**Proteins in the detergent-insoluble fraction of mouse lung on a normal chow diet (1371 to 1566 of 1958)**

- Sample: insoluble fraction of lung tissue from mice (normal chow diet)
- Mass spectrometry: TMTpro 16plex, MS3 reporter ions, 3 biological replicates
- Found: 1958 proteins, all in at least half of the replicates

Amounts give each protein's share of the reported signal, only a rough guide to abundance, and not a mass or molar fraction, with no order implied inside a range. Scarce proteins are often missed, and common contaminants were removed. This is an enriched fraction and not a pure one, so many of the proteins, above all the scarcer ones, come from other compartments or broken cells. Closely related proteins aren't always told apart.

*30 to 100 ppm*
{"Gene": "Abi1/Abi2", "Protein name": "Abl interactor 1", "Annotated in": "cytoplasm and nucleus"}
{"Gene": "Abi3bp", "Protein name": "ABI family member 3 binding protein", "Annotated in": ""}
{"Gene": "Acad9", "Protein name": "Complex I assembly factor ACAD9, mitochondrial", "Annotated in": "mitochondrion"}
{"Gene": "Acads", "Protein name": "Short-chain specific acyl-CoA dehydrogenase, mitochondrial", "Annotated in": "mitochondrion"}
{"Gene": "Acbd3", "Protein name": "Golgi resident protein GCP60", "Annotated in": "Golgi and mitochondrion"}
{"Gene": "Adss2", "Protein name": "Adenylosuccinate synthetase isozyme 2", "Annotated in": "cytoplasm and mitochondrion"}
{"Gene": "Aimp1", "Protein name": "Aminoacyl tRNA synthase complex-interacting multifunctional protein 1", "Annotated in": "nucleus and cytoplasm"}
{"Gene": "Ano6", "Protein name": "Anoctamin-6", "Annotated in": "cell membrane"}
{"Gene": "Arfgap2", "Protein name": "ADP-ribosylation factor GTPase-activating protein 2", "Annotated in": "cytoplasm and Golgi"}
{"Gene": "Bag5", "Protein name": "BAG family molecular chaperone regulator 5", "Annotated in": ""}
{"Gene": "Blvra", "Protein name": "Biliverdin reductase A", "Annotated in": "cytoplasm and cytosol"}
{"Gene": "C7", "Protein name": "Complement component C7", "Annotated in": "secreted and target cell membrane"}
{"Gene": "Ccdc47", "Protein name": "PAT complex subunit CCDC47", "Annotated in": "endoplasmic reticulum and rough endoplasmic reticulum membrane"}
{"Gene": "Cirbp", "Protein name": "Cold-inducible RNA-binding protein", "Annotated in": "nucleus and nucleoplasm"}
{"Gene": "Clint1", "Protein name": "Clathrin interactor 1", "Annotated in": "cytoplasm and perinuclear region"}
{"Gene": "Col6a2", "Protein name": "Collagen alpha-2(VI) chain", "Annotated in": "secreted and extracellular space"}
{"Gene": "Cope", "Protein name": "Coatomer subunit epsilon", "Annotated in": "cytoplasm and Golgi"}
{"Gene": "Cops4", "Protein name": "COP9 signalosome complex subunit 4", "Annotated in": "cytoplasm and nucleus"}
{"Gene": "Cst3", "Protein name": "Cystatin-C", "Annotated in": "secreted"}
{"Gene": "Ctss", "Protein name": "Cathepsin S", "Annotated in": "lysosome and secreted"}
{"Gene": "Dars1", "Protein name": "Aspartate--tRNA ligase, cytoplasmic", "Annotated in": "cytoplasm"}
{"Gene": "Eea1", "Protein name": "Early endosome antigen 1", "Annotated in": "cytoplasm and early endosome membrane"}
{"Gene": "Eif4e", "Protein name": "Eukaryotic translation initiation factor 4E", "Annotated in": "cytoplasm and p-body"}
{"Gene": "Eif4h", "Protein name": "Eukaryotic translation initiation factor 4H", "Annotated in": "cytoplasm and perinuclear region"}
{"Gene": "Etf1", "Protein name": "Eukaryotic peptide chain release factor subunit 1", "Annotated in": "cytoplasm"}
{"Gene": "Gbp9", "Protein name": "Guanylate-binding protein 9", "Annotated in": ""}
{"Gene": "Get3", "Protein name": "ATPase GET3", "Annotated in": "cytoplasm and endoplasmic reticulum"}
{"Gene": "Grhpr", "Protein name": "Glyoxylate reductase/hydroxypyruvate reductase", "Annotated in": ""}
{"Gene": "Hnrnph2", "Protein name": "Heterogeneous nuclear ribonucleoprotein H2", "Annotated in": "nucleus and nucleoplasm"}
{"Gene": "Hnrnph3", "Protein name": "Heterogeneous nuclear ribonucleoprotein H3", "Annotated in": ""}
{"Gene": "Idi1", "Protein name": "Isopentenyl-diphosphate Delta-isomerase 1", "Annotated in": "peroxisome"}
{"Gene": "Itga2", "Protein name": "Integrin alpha-2", "Annotated in": "membrane"}
{"Gene": "Itga2b", "Protein name": "Integrin alpha-IIb", "Annotated in": "membrane"}
{"Gene": "Lypla1", "Protein name": "Acyl-protein thioesterase 1", "Annotated in": "cytoplasm and cell membrane"}
{"Gene": "Micos13", "Protein name": "MICOS complex subunit MIC13", "Annotated in": "mitochondrion"}
{"Gene": "Mmrn2", "Protein name": "Multimerin-2", "Annotated in": "secreted and extracellular space"}
{"Gene": "Mpc2/Znf142", "Protein name": "Mitochondrial pyruvate carrier 2", "Annotated in": "mitochondrion"}
{"Gene": "Msi2", "Protein name": "RNA-binding protein Musashi homolog 2", "Annotated in": "cytoplasm"}
{"Gene": "Myh3/Myh1/Myh2", "Protein name": "Myosin-3", "Annotated in": "cytoplasm and myofibril"}
{"Gene": "Ndufb3", "Protein name": "NADH dehydrogenase [ubiquinone] 1 beta subcomplex subunit 3", "Annotated in": "mitochondrion"}
{"Gene": "Opa1", "Protein name": "Dynamin-like GTPase OPA1, mitochondrial", "Annotated in": "mitochondrion"}
{"Gene": "Plpp3", "Protein name": "Phospholipid phosphatase 3", "Annotated in": "cell membrane and basolateral cell membrane"}
{"Gene": "Ppp1ca/Ppp1cc", "Protein name": "Serine/threonine-protein phosphatase PP1-alpha catalytic subunit", "Annotated in": "cytoplasm and nucleus"}
{"Gene": "Ppp2r5a", "Protein name": "Serine/threonine-protein phosphatase 2A 56 kDa regulatory subunit alpha isoform", "Annotated in": "cytoplasm and nucleus"}
{"Gene": "Prpf8", "Protein name": "Pre-mRNA-processing-splicing factor 8", "Annotated in": "nucleus"}
{"Gene": "Psmb2", "Protein name": "Proteasome subunit beta type-2", "Annotated in": "cytoplasm and nucleus"}
{"Gene": "Psmc1", "Protein name": "26S proteasome regulatory subunit 4", "Annotated in": "cytoplasm and nucleus"}
{"Gene": "Psmd5", "Protein name": "26S proteasome non-ATPase regulatory subunit 5", "Annotated in": ""}
{"Gene": "Pygl", "Protein name": "Glycogen phosphorylase, liver form", "Annotated in": "cytoplasm and cytosol"}
{"Gene": "Q91V76", "Protein name": "Ester hydrolase C11orf54 homolog", "Annotated in": "nucleus and cytoplasm"}
{"Gene": "Rpl34", "Protein name": "Large ribosomal subunit protein eL34", "Annotated in": "cytoplasm and cytosol"}
{"Gene": "Sarg", "Protein name": "Specifically androgen-regulated gene protein", "Annotated in": "cytoplasm"}
{"Gene": "Scamp1", "Protein name": "Secretory carrier-associated membrane protein 1", "Annotated in": "Golgi and recycling endosome membrane"}
{"Gene": "Sec23a", "Protein name": "Protein transport protein Sec23A", "Annotated in": "cytoplasmic vesicle and copii-coated vesicle membrane"}
{"Gene": "Slc39a7", "Protein name": "Zinc transporter SLC39A7", "Annotated in": "endoplasmic reticulum and Golgi"}
{"Gene": "Stt3a", "Protein name": "Dolichyl-diphosphooligosaccharide--protein glycosyltransferase subunit STT3A", "Annotated in": "endoplasmic reticulum"}
{"Gene": "Sun1", "Protein name": "SUN domain-containing protein 1", "Annotated in": "nucleus and cytoplasmic vesicle"}
{"Gene": "Tgfb1i1", "Protein name": "Transforming growth factor beta-1-induced transcript 1 protein", "Annotated in": "cell junction and focal adhesion"}
{"Gene": "Thumpd1", "Protein name": "THUMP domain-containing protein 1", "Annotated in": ""}
{"Gene": "Tom1l2", "Protein name": "TOM1-like protein 2", "Annotated in": ""}
{"Gene": "Tppp", "Protein name": "Tubulin polymerization-promoting protein", "Annotated in": "Golgi and cytoplasm"}
{"Gene": "Tspan7", "Protein name": "Tetraspanin-7", "Annotated in": "membrane"}
{"Gene": "Ubtf", "Protein name": "Nucleolar transcription factor 1", "Annotated in": "nucleus and nucleolus"}
{"Gene": "Vasp", "Protein name": "Vasodilator-stimulated phosphoprotein", "Annotated in": "cytoplasm and cytoskeleton"}

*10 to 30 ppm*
{"Gene": "Acsl4", "Protein name": "Long-chain-fatty-acid--CoA ligase 4", "Annotated in": "mitochondrion and peroxisome"}
{"Gene": "Adgrf5", "Protein name": "Adhesion G protein-coupled receptor F5", "Annotated in": "cell membrane"}
{"Gene": "Adipoq", "Protein name": "Adiponectin", "Annotated in": "secreted"}
{"Gene": "Afm", "Protein name": "Afamin", "Annotated in": "secreted"}
{"Gene": "Aip", "Protein name": "AH receptor-interacting protein", "Annotated in": "cytoplasm"}
{"Gene": "Aldh1l1", "Protein name": "Cytosolic 10-formyltetrahydrofolate dehydrogenase", "Annotated in": "cytoplasm and cytosol"}
{"Gene": "Ambp", "Protein name": "Protein AMBP", "Annotated in": "secreted and endoplasmic reticulum"}
{"Gene": "Ap2s1", "Protein name": "AP-2 complex subunit sigma", "Annotated in": "cell membrane and membrane"}
{"Gene": "Arhgap31", "Protein name": "Rho GTPase-activating protein 31", "Annotated in": "cell projection and lamellipodium"}
{"Gene": "Arhgef2", "Protein name": "Rho guanine nucleotide exchange factor 2", "Annotated in": "cytoplasm and cytoskeleton"}
{"Gene": "Arl6ip5", "Protein name": "PRA1 family protein 3", "Annotated in": "endoplasmic reticulum and cell membrane"}
{"Gene": "Armc10", "Protein name": "Armadillo repeat-containing protein 10", "Annotated in": "endoplasmic reticulum and mitochondrion"}
{"Gene": "Arpp19/Ensa", "Protein name": "cAMP-regulated phosphoprotein 19", "Annotated in": "cytoplasm"}
{"Gene": "Atp1b3", "Protein name": "Sodium/potassium-transporting ATPase subunit beta-3", "Annotated in": "apical cell membrane and basolateral cell membrane"}
{"Gene": "Atp6v1f", "Protein name": "V-type proton ATPase subunit F", "Annotated in": "cytoplasmic vesicle and secretory vesicle"}
{"Gene": "Atp6v1h", "Protein name": "V-type proton ATPase subunit H", "Annotated in": "cytoplasmic vesicle and clathrin-coated vesicle membrane"}
{"Gene": "Bax", "Protein name": "Apoptosis regulator BAX", "Annotated in": "mitochondrion and cytoplasm"}
{"Gene": "C9", "Protein name": "Complement component C9", "Annotated in": "secreted and target cell membrane"}
{"Gene": "Caskin2", "Protein name": "Caskin-2", "Annotated in": "cytoplasm"}
{"Gene": "Cbx5", "Protein name": "Chromobox protein homolog 5", "Annotated in": "nucleus and chromosome"}
{"Gene": "Cdv3", "Protein name": "Protein CDV3", "Annotated in": "cytoplasm"}
{"Gene": "Celf2", "Protein name": "CUGBP Elav-like family member 2", "Annotated in": "nucleus and cytoplasm"}
{"Gene": "Cetn3", "Protein name": "Centrin-3", "Annotated in": "cytoplasm and cytoskeleton"}
{"Gene": "Cfi", "Protein name": "Complement factor I", "Annotated in": "secreted and extracellular space"}
{"Gene": "Chia", "Protein name": "Acidic mammalian chitinase", "Annotated in": "secreted and cytoplasm"}
{"Gene": "Chmp3", "Protein name": "Charged multivesicular body protein 3", "Annotated in": "cytoplasm and cytosol"}
{"Gene": "Clip1", "Protein name": "CAP-Gly domain-containing linker protein 1", "Annotated in": "cytoplasm and cytoskeleton"}
{"Gene": "Col3a1", "Protein name": "Collagen alpha-1(III) chain", "Annotated in": "secreted and extracellular space"}
{"Gene": "Colec12", "Protein name": "Collectin-12", "Annotated in": "membrane"}
{"Gene": "Cpn2", "Protein name": "Carboxypeptidase N subunit 2", "Annotated in": "secreted"}
{"Gene": "Cryl1", "Protein name": "Lambda-crystallin homolog", "Annotated in": "cytoplasm"}
{"Gene": "Csad", "Protein name": "Cysteine sulfinic acid decarboxylase", "Annotated in": ""}
{"Gene": "Cyfip1", "Protein name": "Cytoplasmic FMR1-interacting protein 1", "Annotated in": "cytoplasm and perinuclear region"}
{"Gene": "Daam1", "Protein name": "Disheveled-associated activator of morphogenesis 1", "Annotated in": "cytoplasm and cytoskeleton"}
{"Gene": "Dctn3", "Protein name": "Dynactin subunit 3", "Annotated in": "cytoplasm and cytoskeleton"}
{"Gene": "Dlg1", "Protein name": "Disks large homolog 1", "Annotated in": "cell membrane and basolateral cell membrane"}
{"Gene": "Dmtn", "Protein name": "Dematin", "Annotated in": "cytoplasm and cytosol"}
{"Gene": "Eci2", "Protein name": "Enoyl-CoA delta isomerase 2", "Annotated in": "mitochondrion and peroxisome"}
{"Gene": "Ehd3", "Protein name": "EH domain-containing protein 3", "Annotated in": "recycling endosome membrane and cell membrane"}
{"Gene": "Eif3d", "Protein name": "Eukaryotic translation initiation factor 3 subunit D", "Annotated in": "cytoplasm"}
{"Gene": "Eif3h", "Protein name": "Eukaryotic translation initiation factor 3 subunit H", "Annotated in": "cytoplasm"}
{"Gene": "Eif4a3", "Protein name": "Eukaryotic initiation factor 4A-III", "Annotated in": "nucleus and cytoplasm"}
{"Gene": "Eif4g2", "Protein name": "Eukaryotic translation initiation factor 4 gamma 2", "Annotated in": ""}
{"Gene": "Erp29", "Protein name": "Endoplasmic reticulum resident protein 29", "Annotated in": "endoplasmic reticulum and melanosome"}
{"Gene": "Exoc4", "Protein name": "Exocyst complex component 4", "Annotated in": "midbody and midbody ring"}
{"Gene": "F12", "Protein name": "Coagulation factor XII", "Annotated in": "secreted"}
{"Gene": "Fn3krp", "Protein name": "Ketosamine-3-kinase", "Annotated in": ""}
{"Gene": "Fubp1", "Protein name": "Far upstream element-binding protein 1", "Annotated in": "nucleus"}
{"Gene": "G3bp2", "Protein name": "Ras GTPase-activating protein-binding protein 2", "Annotated in": "cytoplasm and stress granule"}
{"Gene": "Gbp7", "Protein name": "Guanylate-binding protein 7", "Annotated in": "cytoplasmic vesicle membrane"}
{"Gene": "Gna11", "Protein name": "Guanine nucleotide-binding protein subunit alpha-11", "Annotated in": "cell membrane and cytoplasm"}
{"Gene": "Gnao1", "Protein name": "Guanine nucleotide-binding protein G(o) subunit alpha", "Annotated in": "cell membrane and membrane"}
{"Gene": "Hck", "Protein name": "Tyrosine-protein kinase HCK", "Annotated in": "cytoplasmic vesicle and secretory vesicle"}
{"Gene": "Hm13", "Protein name": "Signal peptide peptidase", "Annotated in": "endoplasmic reticulum and membrane"}
{"Gene": "Hprt1", "Protein name": "Hypoxanthine-guanine phosphoribosyltransferase", "Annotated in": "cytoplasm"}
{"Gene": "Iars2", "Protein name": "Isoleucine--tRNA ligase, mitochondrial", "Annotated in": "mitochondrion"}
{"Gene": "Igha", "Protein name": "Ig alpha chain C region", "Annotated in": ""}
{"Gene": "Itgam", "Protein name": "Integrin alpha-M", "Annotated in": "cell membrane and membrane raft"}
{"Gene": "Kank4", "Protein name": "KN motif and ankyrin repeat domain-containing protein 4", "Annotated in": "cytoplasm"}
{"Gene": "Khdrbs1", "Protein name": "KH domain-containing, RNA-binding, signal transduction-associated protein 1", "Annotated in": "nucleus and cytoplasm"}
{"Gene": "Lars1", "Protein name": "Leucine--tRNA ligase, cytoplasmic", "Annotated in": "cytoplasm"}
{"Gene": "Lonp1", "Protein name": "Lon protease homolog, mitochondrial", "Annotated in": "mitochondrion"}
{"Gene": "Lpcat1", "Protein name": "Lysophosphatidylcholine acyltransferase 1", "Annotated in": "endoplasmic reticulum and Golgi"}
{"Gene": "Lrpap1", "Protein name": "Alpha-2-macroglobulin receptor-associated protein", "Annotated in": "rough endoplasmic reticulum lumen and endoplasmic reticulum"}
{"Gene": "Lrpprc", "Protein name": "Leucine-rich PPR motif-containing protein, mitochondrial", "Annotated in": "mitochondrion and nucleus"}
{"Gene": "M6pr", "Protein name": "Cation-dependent mannose-6-phosphate receptor", "Annotated in": "lysosome"}
{"Gene": "Magi3", "Protein name": "Membrane-associated guanylate kinase, WW and PDZ domain-containing protein 3", "Annotated in": "cell membrane and cell junction"}
{"Gene": "Magohb/Magoh", "Protein name": "Protein mago nashi homolog 2", "Annotated in": "nucleus"}
{"Gene": "Matr3", "Protein name": "Matrin-3", "Annotated in": "nucleus"}
{"Gene": "Mdp1", "Protein name": "Magnesium-dependent phosphatase 1", "Annotated in": ""}
{"Gene": "Mgll", "Protein name": "Monoglyceride lipase", "Annotated in": "cytoplasm and cytosol"}
{"Gene": "Mtarc2", "Protein name": "Mitochondrial amidoxime reducing component 2", "Annotated in": "mitochondrion and peroxisome"}
{"Gene": "Mxra7", "Protein name": "Matrix-remodeling-associated protein 7", "Annotated in": "membrane"}
{"Gene": "Myo18a", "Protein name": "Unconventional myosin-XVIIIa", "Annotated in": "Golgi and cytoplasm"}
{"Gene": "Myo1e", "Protein name": "Unconventional myosin-Ie", "Annotated in": "cytoplasm and cell junction"}
{"Gene": "Nans", "Protein name": "N-acetylneuraminate-9-phosphate synthase", "Annotated in": "cytoplasm"}
{"Gene": "Napg", "Protein name": "Gamma-soluble NSF attachment protein", "Annotated in": "membrane and Golgi"}
{"Gene": "Nceh1", "Protein name": "Neutral cholesterol ester hydrolase 1", "Annotated in": "cell membrane and microsome"}
{"Gene": "Nkiras2", "Protein name": "NF-kappa-B inhibitor-interacting Ras-like protein 2", "Annotated in": "cytoplasm"}
{"Gene": "Nop56", "Protein name": "Nucleolar protein 56", "Annotated in": "nucleus and nucleolus"}
{"Gene": "Nt5c", "Protein name": "5'(3')-deoxyribonucleotidase, cytosolic type", "Annotated in": "cytoplasm"}
{"Gene": "Osbp", "Protein name": "Oxysterol-binding protein 1", "Annotated in": "cytoplasm and cytosol"}
{"Gene": "P4ha1", "Protein name": "Prolyl 4-hydroxylase subunit alpha-1", "Annotated in": "endoplasmic reticulum"}
{"Gene": "Patj", "Protein name": "InaD-like protein", "Annotated in": "cell junction and tight junction"}
{"Gene": "Pawr", "Protein name": "PRKC apoptosis WT1 regulator protein", "Annotated in": "cytoplasm and nucleus"}
{"Gene": "Pcna", "Protein name": "Proliferating cell nuclear antigen", "Annotated in": "nucleus"}
{"Gene": "Pcyt1a/Pcyt1b", "Protein name": "Choline-phosphate cytidylyltransferase A", "Annotated in": "cytoplasm and cytosol"}
{"Gene": "Pfkp", "Protein name": "ATP-dependent 6-phosphofructokinase, platelet type", "Annotated in": "cytoplasm"}
{"Gene": "Pltp", "Protein name": "Phospholipid transfer protein", "Annotated in": "secreted and nucleus"}
{"Gene": "Ppp1r2", "Protein name": "Protein phosphatase inhibitor 2", "Annotated in": ""}
{"Gene": "Ppp2r2a", "Protein name": "Serine/threonine-protein phosphatase 2A 55 kDa regulatory subunit B alpha isoform", "Annotated in": ""}
{"Gene": "Ppp6r3", "Protein name": "Serine/threonine-protein phosphatase 6 regulatory subunit 3", "Annotated in": "cytoplasm and nucleus"}
{"Gene": "Prxl2a", "Protein name": "Peroxiredoxin-like 2A", "Annotated in": "cytoplasm and secreted"}
{"Gene": "Psmb3", "Protein name": "Proteasome subunit beta type-3", "Annotated in": "cytoplasm and nucleus"}
{"Gene": "Psmd3", "Protein name": "26S proteasome non-ATPase regulatory subunit 3", "Annotated in": ""}
{"Gene": "Psmd8", "Protein name": "26S proteasome non-ATPase regulatory subunit 8", "Annotated in": ""}
{"Gene": "Ptbp3", "Protein name": "Polypyrimidine tract-binding protein 3", "Annotated in": ""}
{"Gene": "Ptgs1", "Protein name": "Prostaglandin G/H synthase 1", "Annotated in": "microsome membrane and endoplasmic reticulum"}
{"Gene": "Ptk7", "Protein name": "Inactive tyrosine-protein kinase 7", "Annotated in": "membrane and cell junction"}
{"Gene": "Q91WE4", "Protein name": "UPF0729 protein C18orf32 homolog", "Annotated in": "endoplasmic reticulum and lipid droplet"}
{"Gene": "Qars1", "Protein name": "Glutamine--tRNA ligase", "Annotated in": "cytoplasm and cytosol"}
{"Gene": "Rab12", "Protein name": "Ras-related protein Rab-12", "Annotated in": "recycling endosome membrane and lysosome"}
{"Gene": "Rab5b", "Protein name": "Ras-related protein Rab-5B", "Annotated in": "cell membrane and early endosome membrane"}
{"Gene": "Rbm3", "Protein name": "RNA-binding protein 3", "Annotated in": "nucleus and cytoplasm"}
{"Gene": "Rcn3", "Protein name": "Reticulocalbin-3", "Annotated in": "endoplasmic reticulum"}
{"Gene": "Rock2", "Protein name": "Rho-associated protein kinase 2", "Annotated in": "cytoplasm and cell membrane"}
{"Gene": "Rpl22", "Protein name": "Large ribosomal subunit protein eL22", "Annotated in": "cytoplasm"}
{"Gene": "Rprd1b", "Protein name": "Regulation of nuclear pre-mRNA domain-containing protein 1B", "Annotated in": "nucleus"}
{"Gene": "Sacm1l", "Protein name": "Phosphatidylinositol-3-phosphatase SAC1", "Annotated in": "endoplasmic reticulum and Golgi"}
{"Gene": "Scrib", "Protein name": "Protein scribble homolog", "Annotated in": "cell membrane and cell junction"}
{"Gene": "Sf3a3", "Protein name": "Splicing factor 3A subunit 3", "Annotated in": "nucleus"}
{"Gene": "Sh3gl1", "Protein name": "Endophilin-A2", "Annotated in": "cytoplasm and early endosome membrane"}
{"Gene": "Smarca5", "Protein name": "SWI/SNF-related matrix-associated actin-dependent regulator of chromatin subfamily A member 5", "Annotated in": "nucleus and chromosome"}
{"Gene": "Smc3", "Protein name": "Structural maintenance of chromosomes protein 3", "Annotated in": "nucleus and chromosome"}
{"Gene": "Snu13", "Protein name": "NHP2-like protein 1", "Annotated in": "nucleus and nucleolus"}
{"Gene": "Snx9", "Protein name": "Sorting nexin-9", "Annotated in": "cytoplasmic vesicle membrane and cell membrane"}
{"Gene": "Ssrp1", "Protein name": "FACT complex subunit SSRP1", "Annotated in": "nucleus and chromosome"}
{"Gene": "Stard10", "Protein name": "START domain-containing protein 10", "Annotated in": "cell projection and cilium"}
{"Gene": "Stat3", "Protein name": "Signal transducer and activator of transcription 3", "Annotated in": "cytoplasm and nucleus"}
{"Gene": "Stx3", "Protein name": "Syntaxin-3", "Annotated in": "membrane and photoreceptor inner segment"}
{"Gene": "Stxbp1", "Protein name": "Syntaxin-binding protein 1", "Annotated in": "cytoplasm and cytosol"}
{"Gene": "Timm44", "Protein name": "Mitochondrial import inner membrane translocase subunit TIM44", "Annotated in": "mitochondrion"}
{"Gene": "Tma7", "Protein name": "Translation machinery-associated protein 7", "Annotated in": ""}
{"Gene": "Tmem100", "Protein name": "Transmembrane protein 100", "Annotated in": "cell membrane and membrane"}
{"Gene": "Tnks1bp1", "Protein name": "182 kDa tankyrase-1-binding protein", "Annotated in": "nucleus and cytoplasm"}
{"Gene": "Trip10", "Protein name": "Cdc42-interacting protein 4", "Annotated in": "cytoplasm and cytoskeleton"}
{"Gene": "Tubb4a", "Protein name": "Tubulin beta-4A chain", "Annotated in": "cytoplasm and cytoskeleton"}
{"Gene": "Uaca", "Protein name": "Uveal autoantigen with coiled-coil domains and ankyrin repeats", "Annotated in": "nucleus and cytoplasm"}
{"Gene": "Unc45a", "Protein name": "Protein unc-45 homolog A", "Annotated in": "cytoplasm and perinuclear region"}
{"Gene": "Urod", "Protein name": "Uroporphyrinogen decarboxylase", "Annotated in": "cytoplasm and cytosol"}
{"Gene": "Vwf", "Protein name": "von Willebrand factor", "Annotated in": "secreted and extracellular space"}
{"Gene": "Zmpste24", "Protein name": "CAAX prenyl protease 1 homolog", "Annotated in": "endoplasmic reticulum and nucleus"}